eukaryotic translation initiation factor 5 (XP_020937324.1) in Sus scrofa

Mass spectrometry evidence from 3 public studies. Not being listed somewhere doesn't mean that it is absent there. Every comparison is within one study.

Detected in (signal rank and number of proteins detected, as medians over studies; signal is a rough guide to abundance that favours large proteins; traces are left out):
  muscle satellite cells — #830 of 2700 (1 study)
  skeletal muscle — #940 of 1800 (2 studies, 850 to 1000)
  skeletal muscle (thigh) — #1100 of 1700 (1 study)